## Mus musculus Platelet endothelial aggregation receptor 1 (Pear1)

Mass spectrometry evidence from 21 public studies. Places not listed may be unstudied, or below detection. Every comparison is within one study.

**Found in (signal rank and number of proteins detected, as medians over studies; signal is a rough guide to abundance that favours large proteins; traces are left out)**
blood myeloid cells	no. 1300 of 6000 (1 study)
kidney glomerulus	no. 3800 of 8800 (1 study)
pancreatic cancer cells	no. 3800 of 7100 (1 study)
embryonic fibroblasts	no. 4600 of 7400 (4 studies, 3800 to 5600)
NIH-3T3 cells	no. 4500 of 6800 (1 study)
podocytes	no. 4800 of 7400 (1 study)
glomeruli	no. 5700 of 9700 (1 study)

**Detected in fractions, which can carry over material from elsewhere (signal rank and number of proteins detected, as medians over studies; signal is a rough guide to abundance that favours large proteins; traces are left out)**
pancreatic cancer cells, cell surface	no. 150 of 590 (1 study)
dermal microvascular endothelial cells, extracellular vesicles	no. 610 of 3300 (1 study)

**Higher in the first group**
TLR9 ligand added vs none, in wild-type B cells stimulated with anti-IgM and anti-CD40, in splenic CD23+ B cells from mice, purified and stimulated in vitro: 2.4x (n=4)
TLR9 ligand added vs none, in Rock1 knockout B cells stimulated with anti-IgM and anti-CD40, in splenic CD23+ B cells from mice, purified and stimulated in vitro: 2.3x (n=4)
methyl beta-cyclodextrin (6 h) vs vehicle, in membrane fraction of bone marrow cells from INR leukemic mice cultured ex vivo: 2.1x (n=3)
FOXK1 overexpression vs empty vector, both activated with CD3/CD28 for 48 h, in primary CD4+ T cells from mice transduced with a Foxk1 vector vs primary CD4+ T cells from mice transduced with an empty vector: 1.7x (n=4)
Dot1l knockout vs wild type, in mouse CD8 T cells activated and expanded in culture for 8 days: 4.6x (n=4)
CYLD-deficient vs wild-type, day 4 of reprogramming, in mouse embryonic fibroblasts and early iPSC colonies during reprogramming with Yamanaka factors: 1.6x (n=3)

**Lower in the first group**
Usp30 knockout vs wild type, both restimulated with anti-CD3 for 4.5 h plus cycloheximide, in in vitro activated cytotoxic T lymphocytes from mouse, maintained in IL-2: 1.8x (n=4)
day 3 vs day 0 of reprogramming, CYLD-deficient, in mouse embryonic fibroblasts and early iPSC colonies during reprogramming with Yamanaka factors: 1.7x (n=3)
4 weeks vs 1 week of age, in kidney of C57BL/6J mice: 1.6x (n=10)
450 mOsm/l medium vs 350 mOsm/l control, both at 37 °C, in quiescent primary lung fibroblasts from mice, grown to confluence in culture: 1.5x (n=2)
24 h 2D culture of primary hepatocytes vs whole liver, in primary hepatocytes isolated from liver of adult male C57BL/6NTac mice and 2D-cultured vs liver of adult male C57BL/6NTac mice: quantified only in Liver (n=8)
IRE1 knockout vs wild type, in murine T cells: 1.6x (n=3)